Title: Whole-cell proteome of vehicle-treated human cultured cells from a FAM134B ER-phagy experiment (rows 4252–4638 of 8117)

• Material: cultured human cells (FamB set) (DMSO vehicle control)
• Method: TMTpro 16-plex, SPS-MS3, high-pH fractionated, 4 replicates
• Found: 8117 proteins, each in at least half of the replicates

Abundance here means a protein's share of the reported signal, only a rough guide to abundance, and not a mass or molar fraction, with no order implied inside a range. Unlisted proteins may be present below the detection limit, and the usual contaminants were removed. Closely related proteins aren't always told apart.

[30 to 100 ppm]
{"gene name": "ABT1", "protein": "Activator of basal transcription 1"}
{"gene name": "ADPGK", "protein": "ADP-dependent glucokinase"}
{"gene name": "AFTPH", "protein": "Aftiphilin"}
{"gene name": "AGPAT5", "protein": "1-acyl-sn-glycerol-3-phosphate acyltransferase epsilon"}
{"gene name": "AIF1L", "protein": "Allograft inflammatory factor 1-like"}
{"gene name": "AJUBA", "protein": "LIM domain-containing protein ajuba"}
{"gene name": "AKT2", "protein": "RAC-beta serine/threonine-protein kinase"}
{"gene name": "ALAD", "protein": "Delta-aminolevulinic acid dehydratase"}
{"gene name": "ALMS1", "protein": "Centrosome-associated protein ALMS1"}
{"gene name": "AMBRA1", "protein": "Activating molecule in BECN1-regulated autophagy protein 1"}
{"gene name": "AMDHD2", "protein": "N-acetylglucosamine-6-phosphate deacetylase"}
{"gene name": "ANK2", "protein": "Ankyrin-2"}
{"gene name": "ANKMY2", "protein": "Ankyrin repeat and MYND domain-containing protein 2"}
{"gene name": "AP1G2", "protein": "AP-1 complex subunit gamma-like 2"}
{"gene name": "APPL1", "protein": "DCC-interacting protein 13-alpha"}
{"gene name": "ARIH2", "protein": "E3 ubiquitin-protein ligase ARIH2"}
{"gene name": "ARK2N", "protein": "Protein ARK2N"}
{"gene name": "ARMCX1", "protein": "Armadillo repeat-containing X-linked protein 1"}
{"gene name": "ARNT", "protein": "Aryl hydrocarbon receptor nuclear translocator"}
{"gene name": "ARPC5L", "protein": "Actin-related protein 2/3 complex subunit 5-like protein"}
{"gene name": "ATP5F1D", "protein": "ATP synthase F(1) complex subunit delta, mitochondrial"}
{"gene name": "ATP5F1EP2", "protein": "ATP synthase subunit epsilon-like protein, mitochondrial"}
{"gene name": "ATP6V1G1", "protein": "V-type proton ATPase subunit G 1"}
{"gene name": "B2M", "protein": "Beta-2-microglobulin"}
{"gene name": "B4GALT4", "protein": "Beta-1,4-galactosyltransferase 4"}
{"gene name": "BABAM2", "protein": "BRISC and BRCA1-A complex member 2"}
{"gene name": "BANP", "protein": "Protein BANP"}
{"gene name": "BARD1", "protein": "BRCA1-associated RING domain protein 1"}
{"gene name": "BCL10", "protein": "B-cell lymphoma/leukemia 10"}
{"gene name": "BECN1", "protein": "Beclin-1"}
{"gene name": "BICD1", "protein": "Protein bicaudal D homolog 1"}
{"gene name": "BOLA3", "protein": "BolA-like protein 3"}
{"gene name": "BORCS5", "protein": "BLOC-1-related complex subunit 5"}
{"gene name": "BRMS1L", "protein": "Breast cancer metastasis-suppressor 1-like protein"}
{"gene name": "BUD23", "protein": "18S rRNA (guanine-N(7))-methyltransferase"}
{"gene name": "C11orf68", "protein": "UPF0696 protein C11orf68"}
{"gene name": "C12orf57", "protein": "Protein C10"}
{"gene name": "C18orf21", "protein": "UPF0711 protein C18orf21"}
{"gene name": "C19orf47", "protein": "Uncharacterized protein C19orf47"}
{"gene name": "C8orf33", "protein": "UPF0488 protein C8orf33"}
{"gene name": "C8orf82", "protein": "UPF0598 protein C8orf82"}
{"gene name": "CAAP1", "protein": "Caspase activity and apoptosis inhibitor 1"}
{"gene name": "CACUL1", "protein": "CDK2-associated and cullin domain-containing protein 1"}
{"gene name": "CAPG", "protein": "Macrophage-capping protein"}
{"gene name": "CASKIN2", "protein": "Caskin-2"}
{"gene name": "CCDC43", "protein": "Coiled-coil domain-containing protein 43"}
{"gene name": "CCNC", "protein": "Cyclin-C"}
{"gene name": "CCNH", "protein": "Cyclin-H"}
{"gene name": "CD40", "protein": "Tumor necrosis factor receptor superfamily member 5"}
{"gene name": "CD59", "protein": "CD59 glycoprotein"}
{"gene name": "CDC34", "protein": "Ubiquitin-conjugating enzyme E2 R1"}
{"gene name": "CEP152", "protein": "Centrosomal protein of 152 kDa"}
{"gene name": "CHD9", "protein": "Chromodomain-helicase-DNA-binding protein 9"}
{"gene name": "CHMP3", "protein": "Charged multivesicular body protein 3"}
{"gene name": "CHST14", "protein": "Carbohydrate sulfotransferase 14"}
{"gene name": "CIAO3", "protein": "Cytosolic iron-sulfur assembly component 3"}
{"gene name": "CKS2", "protein": "Cyclin-dependent kinases regulatory subunit 2"}
{"gene name": "CLK3", "protein": "Dual specificity protein kinase CLK3"}
{"gene name": "CLNS1A", "protein": "Methylosome subunit pICln"}
{"gene name": "CMC2", "protein": "COX assembly mitochondrial protein 2 homolog"}
{"gene name": "CNNM3", "protein": "Metal transporter CNNM3"}
{"gene name": "CNOT7", "protein": "CCR4-NOT transcription complex subunit 7"}
{"gene name": "COL5A1", "protein": "Collagen alpha-1(V) chain"}
{"gene name": "COMMD6", "protein": "COMM domain-containing protein 6"}
{"gene name": "COPS7B", "protein": "COP9 signalosome complex subunit 7b"}
{"gene name": "COPS8", "protein": "COP9 signalosome complex subunit 8"}
{"gene name": "CORO1A", "protein": "Coronin-1A"}
{"gene name": "COX6C", "protein": "Cytochrome c oxidase subunit 6C"}
{"gene name": "CPNE1", "protein": "Copine-1"}
{"gene name": "CPPED1", "protein": "Serine/threonine-protein phosphatase CPPED1"}
{"gene name": "CRAT", "protein": "Carnitine O-acetyltransferase"}
{"gene name": "CRELD2", "protein": "Protein disulfide isomerase CRELD2"}
{"gene name": "CTSC", "protein": "Dipeptidyl peptidase 1"}
{"gene name": "CUL7", "protein": "Cullin-7"}
{"gene name": "CYB5A", "protein": "Cytochrome b5"}
{"gene name": "CYBC1", "protein": "Cytochrome b-245 chaperone 1"}
{"gene name": "CYP4F11", "protein": "Cytochrome P450 4F11"}
{"gene name": "CYTH1", "protein": "Cytohesin-1"}
{"gene name": "DCAF16", "protein": "DDB1- and CUL4-associated factor 16"}
{"gene name": "DCAF8", "protein": "DDB1- and CUL4-associated factor 8"}
{"gene name": "DCBLD1", "protein": "Discoidin, CUB and LCCL domain-containing protein 1"}
{"gene name": "DDA1", "protein": "DET1- and DDB1-associated protein 1"}
{"gene name": "DDT", "protein": "D-dopachrome decarboxylase"}
{"gene name": "DHX34", "protein": "Probable ATP-dependent RNA helicase DHX34"}
{"gene name": "DHX35", "protein": "Probable ATP-dependent RNA helicase DHX35"}
{"gene name": "DNMT3B", "protein": "DNA (cytosine-5)-methyltransferase 3B"}
{"gene name": "DPYSL5", "protein": "Dihydropyrimidinase-related protein 5"}
{"gene name": "DTD1", "protein": "D-aminoacyl-tRNA deacylase 1"}
{"gene name": "DTNA", "protein": "Dystrobrevin alpha"}
{"gene name": "E2F4", "protein": "Transcription factor E2F4"}
{"gene name": "EIF1B", "protein": "Eukaryotic translation initiation factor 1b"}
{"gene name": "EIF4E2", "protein": "Eukaryotic translation initiation factor 4E type 2"}
{"gene name": "ELL", "protein": "RNA polymerase II elongation factor ELL"}
{"gene name": "EMC4", "protein": "ER membrane protein complex subunit 4"}
{"gene name": "ENDOD1", "protein": "Endonuclease domain-containing 1 protein"}
{"gene name": "ESCO1", "protein": "N-acetyltransferase ESCO1"}
{"gene name": "EXOSC5", "protein": "Exosome complex component RRP46"}
{"gene name": "EXTL3", "protein": "Exostosin-like 3"}
{"gene name": "FAM162A", "protein": "Protein FAM162A"}
{"gene name": "FAM20B", "protein": "Glycosaminoglycan xylosylkinase"}
{"gene name": "FAM76A", "protein": "Protein FAM76A"}
{"gene name": "FBXO3", "protein": "F-box only protein 3"}
{"gene name": "FDPS", "protein": "Farnesyl pyrophosphate synthase"}
{"gene name": "FDX1", "protein": "Adrenodoxin, mitochondrial"}
{"gene name": "FHIP2A", "protein": "FHF complex subunit HOOK interacting protein 2A"}
{"gene name": "FMNL3", "protein": "Formin-like protein 3"}
{"gene name": "FN3KRP", "protein": "Ketosamine-3-kinase"}
{"gene name": "FNTA", "protein": "Protein farnesyltransferase/geranylgeranyltransferase type-1 subunit alpha"}
{"gene name": "FNTB", "protein": "Protein farnesyltransferase subunit beta"}
{"gene name": "FOSL2", "protein": "Fos-related antigen 2"}
{"gene name": "FRMD6", "protein": "FERM domain-containing protein 6"}
{"gene name": "GATB", "protein": "Glutamyl-tRNA(Gln) amidotransferase subunit B, mitochondrial"}
{"gene name": "GDAP1", "protein": "Ganglioside-induced differentiation-associated protein 1"}
{"gene name": "GDAP2", "protein": "Ganglioside-induced differentiation-associated protein 2"}
{"gene name": "GEMIN2", "protein": "Gem-associated protein 2"}
{"gene name": "GGNBP2", "protein": "Gametogenetin-binding protein 2"}
{"gene name": "GLIPR2", "protein": "Golgi-associated plant pathogenesis-related protein 1"}
{"gene name": "GMEB2", "protein": "Glucocorticoid modulatory element-binding protein 2"}
{"gene name": "GNPDA2", "protein": "Glucosamine-6-phosphate deaminase 2"}
{"gene name": "GOLGA1", "protein": "Golgin subfamily A member 1"}
{"gene name": "GORASP2", "protein": "Golgi reassembly-stacking protein 2"}
{"gene name": "GOSR1", "protein": "Golgi SNAP receptor complex member 1"}
{"gene name": "GPAT4", "protein": "Glycerol-3-phosphate acyltransferase 4"}
{"gene name": "GRAMD1C", "protein": "Protein Aster-C"}
{"gene name": "GRK2", "protein": "Beta-adrenergic receptor kinase 1"}
{"gene name": "GTPBP1", "protein": "GTP-binding protein 1"}
{"gene name": "GTPBP8", "protein": "GTP-binding protein 8"}
{"gene name": "GUK1", "protein": "Guanylate kinase"}
{"gene name": "HASPIN", "protein": "Serine/threonine-protein kinase haspin"}
{"gene name": "HDAC7", "protein": "Histone deacetylase 7"}
{"gene name": "HDHD2", "protein": "Haloacid dehalogenase-like hydrolase domain-containing protein 2"}
{"gene name": "HEG1", "protein": "Protein HEG homolog 1"}
{"gene name": "HMG20A", "protein": "High mobility group protein 20A"}
{"gene name": "HMGN3", "protein": "High mobility group nucleosome-binding domain-containing protein 3"}
{"gene name": "HMOX1", "protein": "Heme oxygenase 1"}
{"gene name": "HSBP1", "protein": "Heat shock factor-binding protein 1"}
{"gene name": "IFT140", "protein": "Intraflagellar transport protein 140 homolog"}
{"gene name": "IFT56", "protein": "Intraflagellar transport protein 56"}
{"gene name": "ING3", "protein": "Inhibitor of growth protein 3"}
{"gene name": "ING5", "protein": "Inhibitor of growth protein 5"}
{"gene name": "INO80", "protein": "Chromatin-remodeling ATPase INO80"}
{"gene name": "IREB2", "protein": "Iron-responsive element-binding protein 2"}
{"gene name": "JADE3", "protein": "Protein Jade-3"}
{"gene name": "JMJD6", "protein": "Bifunctional arginine demethylase and lysyl-hydroxylase JMJD6"}
{"gene name": "KANSL2", "protein": "KAT8 regulatory NSL complex subunit 2"}
{"gene name": "KBTBD2", "protein": "Kelch repeat and BTB domain-containing protein 2"}
{"gene name": "KCMF1", "protein": "E3 ubiquitin-protein ligase KCMF1"}
{"gene name": "KDM2B", "protein": "Lysine-specific demethylase 2B"}
{"gene name": "KDM5B", "protein": "Lysine-specific demethylase 5B"}
{"gene name": "KEAP1", "protein": "Kelch-like ECH-associated protein 1"}
{"gene name": "KIAA1143", "protein": "Uncharacterized protein KIAA1143"}
{"gene name": "KIRREL1", "protein": "Kin of IRRE-like protein 1"}
{"gene name": "KLC4", "protein": "Kinesin light chain 4"}
{"gene name": "L3HYPDH", "protein": "Trans-3-hydroxy-L-proline dehydratase"}
{"gene name": "LAMA1", "protein": "Laminin subunit alpha-1"}
{"gene name": "LAMTOR1", "protein": "Ragulator complex protein LAMTOR1"}
{"gene name": "LGALS8", "protein": "Galectin-8"}
{"gene name": "LIMD1", "protein": "LIM domain-containing protein 1"}
{"gene name": "LIPA", "protein": "Lysosomal acid lipase/cholesteryl ester hydrolase"}
{"gene name": "LLPH", "protein": "Protein LLP homolog"}
{"gene name": "LRRC14", "protein": "Leucine-rich repeat-containing protein 14"}
{"gene name": "LRRC8A", "protein": "Volume-regulated anion channel subunit LRRC8A"}
{"gene name": "LRRC8E", "protein": "Volume-regulated anion channel subunit LRRC8E"}
{"gene name": "LSM6", "protein": "U6 snRNA-associated Sm-like protein LSm6"}
{"gene name": "LSR", "protein": "Lipolysis-stimulated lipoprotein receptor"}
{"gene name": "LYPLAL1", "protein": "Lysophospholipase-like protein 1"}
{"gene name": "MAEA", "protein": "E3 ubiquitin-protein transferase MAEA"}
{"gene name": "MALT1", "protein": "Mucosa-associated lymphoid tissue lymphoma translocation protein 1"}
{"gene name": "MAP2K4", "protein": "Dual specificity mitogen-activated protein kinase kinase 4"}
{"gene name": "MAP3K7", "protein": "Mitogen-activated protein kinase kinase kinase 7"}
{"gene name": "MAPT", "protein": "Microtubule-associated protein tau"}
{"gene name": "MAX", "protein": "Protein max"}
{"gene name": "MBD1", "protein": "Methyl-CpG-binding domain protein 1"}
{"gene name": "MCUR1", "protein": "Mitochondrial calcium uniporter regulator 1"}
{"gene name": "MECP2", "protein": "Methyl-CpG-binding protein 2"}
{"gene name": "MED7", "protein": "Mediator of RNA polymerase II transcription subunit 7"}
{"gene name": "METTL1", "protein": "tRNA (guanine-N(7)-)-methyltransferase"}
{"gene name": "MGAT2", "protein": "Alpha-1,6-mannosyl-glycoprotein 2-beta-N-acetylglucosaminyltransferase"}
{"gene name": "MGST3", "protein": "Glutathione S-transferase 3, mitochondrial"}
{"gene name": "MICOS13", "protein": "MICOS complex subunit MIC13"}
{"gene name": "MICU2", "protein": "Calcium uptake protein 2, mitochondrial"}
{"gene name": "MIOS", "protein": "GATOR2 complex protein MIOS"}
{"gene name": "MIS12", "protein": "Protein MIS12 homolog"}
{"gene name": "MMP14", "protein": "Matrix metalloproteinase-14"}
{"gene name": "MPC2", "protein": "Mitochondrial pyruvate carrier 2"}
{"gene name": "MRFAP1", "protein": "MORF4 family-associated protein 1"}
{"gene name": "MRPL27", "protein": "Large ribosomal subunit protein bL27m"}
{"gene name": "MRPL32", "protein": "Large ribosomal subunit protein bL32m"}
{"gene name": "MRPL51", "protein": "Large ribosomal subunit protein mL51"}
{"gene name": "MRPS12", "protein": "Small ribosomal subunit protein uS12m"}
{"gene name": "MSTO1", "protein": "Protein misato homolog 1"}
{"gene name": "MTCL1", "protein": "Microtubule cross-linking factor 1"}
{"gene name": "MTG2", "protein": "Mitochondrial ribosome-associated GTPase 2"}
{"gene name": "MTMR12", "protein": "Myotubularin-related protein 12"}
{"gene name": "MTMR4", "protein": "Phosphatidylinositol-3,5-bisphosphate 3-phosphatase MTMR4"}
{"gene name": "MTMR6", "protein": "Phosphatidylinositol-3,5-bisphosphate 3-phosphatase MTMR6"}
{"gene name": "NAB2", "protein": "NGFI-A-binding protein 2"}
{"gene name": "NDUFA13", "protein": "NADH dehydrogenase [ubiquinone] 1 alpha subcomplex subunit 13"}
{"gene name": "NDUFB3", "protein": "NADH dehydrogenase [ubiquinone] 1 beta subcomplex subunit 3"}
{"gene name": "NGRN", "protein": "Neugrin"}
{"gene name": "NKAP", "protein": "NF-kappa-B-activating protein"}
{"gene name": "NSD1", "protein": "Histone-lysine N-methyltransferase, H3 lysine-36 specific"}
{"gene name": "NSMAF", "protein": "Protein FAN"}
{"gene name": "NSMCE1", "protein": "Non-structural maintenance of chromosomes element 1 homolog"}
{"gene name": "NSMCE2", "protein": "E3 SUMO-protein ligase NSE2"}
{"gene name": "NT5DC3", "protein": "5'-nucleotidase domain-containing protein 3"}
{"gene name": "NUDT2", "protein": "Bis(5'-nucleosyl)-tetraphosphatase [asymmetrical]"}
{"gene name": "OIP5", "protein": "Protein Mis18-beta"}
{"gene name": "OMA1", "protein": "Metalloendopeptidase OMA1, mitochondrial"}
{"gene name": "OSBPL2", "protein": "Oxysterol-binding protein-related protein 2"}
{"gene name": "OSTF1", "protein": "Osteoclast-stimulating factor 1"}
{"gene name": "PAIP2", "protein": "Polyadenylate-binding protein-interacting protein 2"}
{"gene name": "PANX1", "protein": "Pannexin-1"}
{"gene name": "PARP10", "protein": "Protein mono-ADP-ribosyltransferase PARP10"}
{"gene name": "PARVG", "protein": "Gamma-parvin"}
{"gene name": "PAWR", "protein": "PRKC apoptosis WT1 regulator protein"}
{"gene name": "PCYT2", "protein": "Ethanolamine-phosphate cytidylyltransferase"}
{"gene name": "PDCD10", "protein": "Programmed cell death protein 10"}
{"gene name": "PDCD2", "protein": "Programmed cell death protein 2"}
{"gene name": "PDCD4", "protein": "Programmed cell death protein 4"}
{"gene name": "PDCD6", "protein": "Programmed cell death protein 6"}
{"gene name": "PDF", "protein": "Peptide deformylase, mitochondrial"}
{"gene name": "PEX3", "protein": "Peroxisomal biogenesis factor 3"}
{"gene name": "PHACTR4", "protein": "Phosphatase and actin regulator 4"}
{"gene name": "PHF12", "protein": "PHD finger protein 12"}
{"gene name": "PHPT1", "protein": "14 kDa phosphohistidine phosphatase"}
{"gene name": "PIGK", "protein": "GPI-anchor transamidase"}
{"gene name": "PLA2G15", "protein": "Lysosomal phospholipase A and acyltransferase"}
{"gene name": "PLXND1", "protein": "Plexin-D1"}
{"gene name": "PM20D2", "protein": "Xaa-Arg dipeptidase"}
{"gene name": "POLR1F", "protein": "DNA-directed RNA polymerase I subunit RPA43"}
{"gene name": "POLR3D", "protein": "DNA-directed RNA polymerase III subunit RPC4"}
{"gene name": "POT1", "protein": "Protection of telomeres protein 1"}
{"gene name": "PPIP5K2", "protein": "Inositol hexakisphosphate and diphosphoinositol-pentakisphosphate kinase 2"}
{"gene name": "PPM1A", "protein": "Protein phosphatase 1A"}
{"gene name": "PPP1R12C", "protein": "Protein phosphatase 1 regulatory subunit 12C"}
{"gene name": "PRAF2", "protein": "PRA1 family protein 2"}
{"gene name": "PRPF39", "protein": "Pre-mRNA-processing factor 39"}
{"gene name": "PRTFDC1", "protein": "Phosphoribosyltransferase domain-containing protein 1"}
{"gene name": "PSMB10", "protein": "Proteasome subunit beta type-10"}
{"gene name": "PSMB9", "protein": "Proteasome subunit beta type-9"}
{"gene name": "PTAR1", "protein": "Protein prenyltransferase alpha subunit repeat-containing protein 1"}
{"gene name": "PWWP2A", "protein": "PWWP domain-containing protein 2A"}
{"gene name": "QTRT2", "protein": "Queuine tRNA-ribosyltransferase accessory subunit 2"}
{"gene name": "RAB29", "protein": "Ras-related protein Rab-7L1"}
{"gene name": "RAB3IL1", "protein": "Guanine nucleotide exchange factor for Rab-3A"}
{"gene name": "RABL6", "protein": "Rab-like protein 6"}
{"gene name": "RAD51", "protein": "DNA repair protein RAD51 homolog 1"}
{"gene name": "RAMAC", "protein": "RNA guanine-N7 methyltransferase activating subunit"}
{"gene name": "RANBP10", "protein": "Ran-binding protein 10"}
{"gene name": "RARS2", "protein": "Probable arginine--tRNA ligase, mitochondrial"}
{"gene name": "RASA3", "protein": "Ras GTPase-activating protein 3"}
{"gene name": "RBBP8", "protein": "DNA endonuclease RBBP8"}
{"gene name": "RBPJ", "protein": "Recombining binding protein suppressor of hairless"}
{"gene name": "RCN3", "protein": "Reticulocalbin-3"}
{"gene name": "RFX5", "protein": "DNA-binding protein RFX5"}
{"gene name": "RGS10", "protein": "Regulator of G-protein signaling 10"}
{"gene name": "RHPN2", "protein": "Rhophilin-2"}
{"gene name": "RIDA", "protein": "2-iminobutanoate/2-iminopropanoate deaminase"}
{"gene name": "RIGI", "protein": "Antiviral innate immune response receptor RIG-I"}
{"gene name": "RIMOC1", "protein": "RAB7A-interacting MON1-CCZ1 complex subunit 1"}
{"gene name": "RING1", "protein": "E3 ubiquitin-protein ligase RING1"}
{"gene name": "RMI1", "protein": "RecQ-mediated genome instability protein 1"}
{"gene name": "RNF114", "protein": "E3 ubiquitin-protein ligase RNF114"}
{"gene name": "RNF14", "protein": "E3 ubiquitin-protein ligase RNF14"}
{"gene name": "RNF2", "protein": "E3 ubiquitin-protein ligase RING2"}
{"gene name": "RNF31", "protein": "E3 ubiquitin-protein ligase RNF31"}
{"gene name": "RNGTT", "protein": "mRNA-capping enzyme"}
{"gene name": "RPF1", "protein": "Ribosome production factor 1"}
{"gene name": "RREB1", "protein": "Ras-responsive element-binding protein 1"}
{"gene name": "RTN4IP1", "protein": "NAD(P)H oxidoreductase RTN4IP1, mitochondrial"}
{"gene name": "RUFY1", "protein": "RUN and FYVE domain-containing protein 1"}
{"gene name": "RYBP", "protein": "RING1 and YY1-binding protein"}
{"gene name": "S100A4", "protein": "Protein S100-A4"}
{"gene name": "SAMD9", "protein": "Sterile alpha motif domain-containing protein 9"}
{"gene name": "SCAP", "protein": "Sterol regulatory element-binding protein cleavage-activating protein"}
{"gene name": "SCD5", "protein": "Stearoyl-CoA desaturase 5"}
{"gene name": "SCFD2", "protein": "Sec1 family domain-containing protein 2"}
{"gene name": "SCRN2", "protein": "Secernin-2"}
{"gene name": "SDC1", "protein": "Syndecan-1"}
{"gene name": "SDC4", "protein": "Syndecan-4"}
{"gene name": "SEC14L2", "protein": "SEC14-like protein 2"}
{"gene name": "SEMA7A", "protein": "Semaphorin-7A"}
{"gene name": "SENP1", "protein": "Sentrin-specific protease 1"}
{"gene name": "SEPTIN6", "protein": "Septin-6"}
{"gene name": "SFXN4", "protein": "Sideroflexin-4"}
{"gene name": "SGPP1", "protein": "Sphingosine-1-phosphate phosphatase 1"}
{"gene name": "SIRT6", "protein": "NAD-dependent protein deacylase sirtuin-6"}
{"gene name": "SKP2", "protein": "S-phase kinase-associated protein 2"}
{"gene name": "SLC20A1", "protein": "Sodium-dependent phosphate transporter 1"}
{"gene name": "SLC25A15", "protein": "Mitochondrial ornithine transporter 1"}
{"gene name": "SLC25A4", "protein": "ADP/ATP translocase 1"}
{"gene name": "SLC26A2", "protein": "Sulfate transporter"}
{"gene name": "SLC30A9", "protein": "Proton-coupled zinc antiporter SLC30A9, mitochondrial"}
{"gene name": "SLC38A2", "protein": "Sodium-coupled neutral amino acid symporter 2"}
{"gene name": "SLC4A2", "protein": "Anion exchange protein 2"}
{"gene name": "SLC52A2", "protein": "Solute carrier family 52, riboflavin transporter, member 2"}
{"gene name": "SMAP2", "protein": "Stromal membrane-associated protein 2"}
{"gene name": "SMIM12", "protein": "Small integral membrane protein 12"}
{"gene name": "SMN1", "protein": "Survival motor neuron protein"}
{"gene name": "SNIP1", "protein": "Smad nuclear-interacting protein 1"}
{"gene name": "SNRNP27", "protein": "U4/U6.U5 small nuclear ribonucleoprotein 27 kDa protein"}
{"gene name": "SNRPC", "protein": "U1 small nuclear ribonucleoprotein C"}
{"gene name": "SNRPE", "protein": "Small nuclear ribonucleoprotein E"}
{"gene name": "SNX17", "protein": "Sorting nexin-17"}
{"gene name": "SORBS1", "protein": "Sorbin and SH3 domain-containing protein 1"}
{"gene name": "SPRYD7", "protein": "SPRY domain-containing protein 7"}
{"gene name": "STARD13", "protein": "StAR-related lipid transfer protein 13"}
{"gene name": "STAT5B", "protein": "Signal transducer and activator of transcription 5B"}
{"gene name": "STK11IP", "protein": "Serine/threonine-protein kinase 11-interacting protein"}
{"gene name": "STK38L", "protein": "Serine/threonine-protein kinase 38-like"}
{"gene name": "STK39", "protein": "STE20/SPS1-related proline-alanine-rich protein kinase"}
{"gene name": "STX2", "protein": "Syntaxin-2"}
{"gene name": "STX8", "protein": "Syntaxin-8"}
{"gene name": "SURF4", "protein": "Surfeit locus protein 4"}
{"gene name": "SUV39H1", "protein": "Histone-lysine N-methyltransferase SUV39H1"}
{"gene name": "SYPL1", "protein": "Synaptophysin-like protein 1"}
{"gene name": "TAF9", "protein": "Transcription initiation factor TFIID subunit 9"}
{"gene name": "TAOK2", "protein": "Serine/threonine-protein kinase TAO2"}
{"gene name": "TAX1BP3", "protein": "Tax1-binding protein 3"}
{"gene name": "TBCC", "protein": "Tubulin-specific chaperone C"}
{"gene name": "TDRD3", "protein": "Tudor domain-containing protein 3"}
{"gene name": "TFCP2", "protein": "Alpha-globin transcription factor CP2"}
{"gene name": "TFE3", "protein": "Transcription factor E3"}
{"gene name": "TGFB1", "protein": "Transforming growth factor beta-1 proprotein"}
{"gene name": "TIMM23", "protein": "Mitochondrial import inner membrane translocase subunit Tim23"}
{"gene name": "TMCO3", "protein": "Transmembrane and coiled-coil domain-containing protein 3"}
{"gene name": "TMED1", "protein": "Transmembrane emp24 domain-containing protein 1"}
{"gene name": "TMEM192", "protein": "Transmembrane protein 192"}
{"gene name": "TMEM201", "protein": "Transmembrane protein 201"}
{"gene name": "TMEM230", "protein": "Transmembrane protein 230"}
{"gene name": "TMEM30A", "protein": "Cell cycle control protein 50A"}
{"gene name": "TMEM33", "protein": "Transmembrane protein 33"}
{"gene name": "TMEM87A", "protein": "Transmembrane protein 87A"}
{"gene name": "TMOD1", "protein": "Tropomodulin-1"}
{"gene name": "TMT1B", "protein": "Thiol S-methyltransferase TMT1B"}
{"gene name": "TOLLIP", "protein": "Toll-interacting protein"}
{"gene name": "TOM1", "protein": "Target of Myb1 membrane trafficking protein"}
{"gene name": "TOMM20", "protein": "Mitochondrial import receptor subunit TOM20 homolog"}
{"gene name": "TOMM7", "protein": "Mitochondrial import receptor subunit TOM7 homolog"}
{"gene name": "TOP3B", "protein": "DNA topoisomerase 3-beta-1"}
{"gene name": "TRAF4", "protein": "TNF receptor-associated factor 4"}
{"gene name": "TRAF6", "protein": "TNF receptor-associated factor 6"}
{"gene name": "TRIM27", "protein": "Zinc finger protein RFP"}
{"gene name": "TRIM4", "protein": "E3 ubiquitin-protein ligase TRIM4"}
{"gene name": "TSC22D4", "protein": "TSC22 domain family protein 4"}
{"gene name": "TSPYL1", "protein": "Testis-specific Y-encoded-like protein 1"}
{"gene name": "TTC21B", "protein": "Tetratricopeptide repeat protein 21B"}
{"gene name": "TULP3", "protein": "Tubby-related protein 3"}
{"gene name": "TUSC3", "protein": "Dolichyl-diphosphooligosaccharide--protein glycosyltransferase subunit TUSC3"}
{"gene name": "UBE2E2", "protein": "Ubiquitin-conjugating enzyme E2 E2"}
{"gene name": "UNC119", "protein": "Protein unc-119 homolog A"}
{"gene name": "UNK", "protein": "RING finger protein unkempt homolog"}
{"gene name": "URGCP", "protein": "Up-regulator of cell proliferation"}
{"gene name": "UTP23", "protein": "rRNA-processing protein UTP23 homolog"}
{"gene name": "VPS26B", "protein": "Vacuolar protein sorting-associated protein 26B"}
{"gene name": "VPS37A", "protein": "Vacuolar protein sorting-associated protein 37A"}
{"gene name": "VPS37B", "protein": "Vacuolar protein sorting-associated protein 37B"}
{"gene name": "VPS52", "protein": "Vacuolar protein sorting-associated protein 52 homolog"}
{"gene name": "VPS53", "protein": "Vacuolar protein sorting-associated protein 53 homolog"}
{"gene name": "VTI1A", "protein": "Vesicle transport through interaction with t-SNAREs homolog 1A"}
{"gene name": "WASL", "protein": "Actin nucleation-promoting factor WASL"}
{"gene name": "WBP4", "protein": "WW domain-binding protein 4"}
{"gene name": "WDCP", "protein": "WD repeat and coiled-coil-containing protein"}
{"gene name": "WDFY1", "protein": "WD repeat and FYVE domain-containing protein 1"}
{"gene name": "WDR19", "protein": "WD repeat-containing protein 19"}
{"gene name": "WDR35", "protein": "WD repeat-containing protein 35"}
{"gene name": "WDR74", "protein": "WD repeat-containing protein 74"}
{"gene name": "WRNIP1", "protein": "ATPase WRNIP1"}
{"gene name": "XPNPEP3", "protein": "Xaa-Pro aminopeptidase 3"}
{"gene name": "XRCC4", "protein": "DNA repair protein XRCC4"}
{"gene name": "YEATS2", "protein": "YEATS domain-containing protein 2"}
{"gene name": "YEATS4", "protein": "YEATS domain-containing protein 4"}
{"gene name": "ZBTB33", "protein": "Transcriptional regulator Kaiso"}
{"gene name": "ZBTB7A", "protein": "Zinc finger and BTB domain-containing protein 7A"}
{"gene name": "ZCCHC7", "protein": "Zinc finger CCHC domain-containing protein 7"}
{"gene name": "ZGPAT", "protein": "Zinc finger CCCH-type with G patch domain-containing protein"}
{"gene name": "ZHX2", "protein": "Zinc fingers and homeoboxes protein 2"}
{"gene name": "ZMIZ1", "protein": "Zinc finger MIZ domain-containing protein 1"}
{"gene name": "ZMYM1", "protein": "Zinc finger MYM-type protein 1"}
{"gene name": "ZNF131", "protein": "Zinc finger protein 131"}
{"gene name": "ZNF346", "protein": "Zinc finger protein 346"}
{"gene name": "ZNF574", "protein": "Zinc finger protein 574"}
{"gene name": "ZNF592", "protein": "Zinc finger protein 592"}
{"gene name": "ZNF687", "protein": "Zinc finger protein 687"}
{"gene name": "ZNF830", "protein": "Zinc finger protein 830"}
{"gene name": "ZNRD2", "protein": "Protein ZNRD2"}